## Thioredoxin-dependent peroxide reductase, mitochondrial (prdx3), Danio rerio [Q5BJB9]

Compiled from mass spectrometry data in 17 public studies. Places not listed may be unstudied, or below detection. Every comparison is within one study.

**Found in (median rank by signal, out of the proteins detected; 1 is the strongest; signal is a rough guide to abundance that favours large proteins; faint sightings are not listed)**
  PAC2 cells: rank 55 of 6400 (1 study)
  ventricle: rank 160 of 5000 (1 study)
  atrium: rank 190 of 5300 (1 study)
  heart: rank 150 of 1200 (1 study)
  eye: rank 220 of 1700 (2 studies, 180 to 250)
  larval trunk: rank 420 of 5700 (1 study)
  sperm: rank 400 of 4700 (1 study)
  liver: rank 330 of 3000 (2 studies, 320 to 340)
  larva: rank 390 of 3700 (2 studies, 330 to 450)
  testis: rank 220 of 1100 (1 study)
  heart atrium: rank 230 of 830 (1 study)
  endothelial cells: rank 380 of 2000 (1 study)
  heart ventricle: rank 180 of 440 (1 study)
  tectum and habenula: rank 240 of 720 (1 study)
  medulla oblongata: rank 370 of 580 (1 study)
  embryo: rank 680 of 1500 (1 study)

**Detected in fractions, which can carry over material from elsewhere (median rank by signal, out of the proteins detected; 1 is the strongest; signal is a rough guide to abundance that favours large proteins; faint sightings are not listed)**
  skeletal muscle, mitochondria: rank 170 of 1100 (1 study)
  retina photoreceptors, outer segments: rank 220 of 1000 (1 study)